SURF4 (Surfeit locus protein 4) in Sus scrofa

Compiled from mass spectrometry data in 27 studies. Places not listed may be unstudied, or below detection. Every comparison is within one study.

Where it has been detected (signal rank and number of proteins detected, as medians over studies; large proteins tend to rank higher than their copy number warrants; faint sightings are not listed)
* pancreas: #260 of 6500 (2 studies, 90 to 430)
* liver: #480 of 3700 (2 studies, 300 to 670)
* lung: #740 of 6100 (1 study)
* jejunum: #340 of 1300 (1 study)
* lung: #690 of 4600 (1 study)
* pituitary gland: #830 of 6400 (1 study)
* jejunum (Sus scrofa domesticus with Porcine epidemic diarrhea virus): #380 of 1300 (1 study)
* breast: #580 of 2200 (1 study)
* anterior pituitary cells: #1300 of 6400 (1 study)
* jejunum: #1000 of 3500 (1 study)
* duodenum: #1100 of 3500 (1 study)
* granulosa cells: #1100 of 3100 (1 study)
* skeletal muscle: #1100 of 3000 (1 study)
* IPEC-J2 cells: #940 of 2000 (1 study)
* vocal fold: #830 of 1600 (1 study)
* longissimus dorsi muscle: #1500 of 5100 (1 study)
* pancreatic ductal organoids: #2000 of 8300 (1 study)
* IPEC-J2 cells (Sus scrofa with Salmonella enterica): #1000 of 2100 (1 study)
* artery: #1100 of 2100 (1 study)
* stomach fundus: #1200 of 2400 (1 study)
* lung lower lobe: #1400 of 3200 (1 study)
* lung upper lobe: #1400 of 2900 (1 study)
* fermented sausage (Sus scrofa with Lactococcus lactis): #1200 of 1900 (1 study)
* heart left ventricle: #1700 of 3500 (1 study)
* airway leukocytes: #1500 of 2400 (1 study)
* endometrium: #2300 of 5100 (1 study)
* distal colon: #1900 of 3200 (1 study)
* peripheral blood mononuclear cells: #1900 of 2800 (1 study)
* kidney: #2200 of 3300 (1 study)
* caudate nucleus: #2800 of 5100 (1 study)

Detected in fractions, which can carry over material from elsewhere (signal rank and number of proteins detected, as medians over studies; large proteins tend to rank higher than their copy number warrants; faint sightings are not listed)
* breast, decellularized extracellular matrix: #230 of 1300 (1 study)
* liver, microsomes: #430 of 1600 (1 study)
* gastric parietal cells, stimulation-associated vesicles: #610 of 2400 (1 study)